== Uncharacterized protein (LOC100500331), Glycine max [C6T1E4] ==

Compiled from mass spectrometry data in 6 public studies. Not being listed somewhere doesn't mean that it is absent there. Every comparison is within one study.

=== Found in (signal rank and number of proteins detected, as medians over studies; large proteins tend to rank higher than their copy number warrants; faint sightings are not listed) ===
root — no. 530 of 5500 (1 study)
alternative protein food — no. 490 of 4300 (1 study)
tofu — no. 450 of 1300 (1 study)
leaf — no. 950 of 4500 (2 studies, 820 to 1100)
tempeh (microbial community with Glycine max) — no. 540 of 1100 (1 study)
radicle — no. 930 of 3100 (1 study)

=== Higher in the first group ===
radicles of germinating soybean seeds | 50 mM CaCl2 vs water | 1.9x (n=3)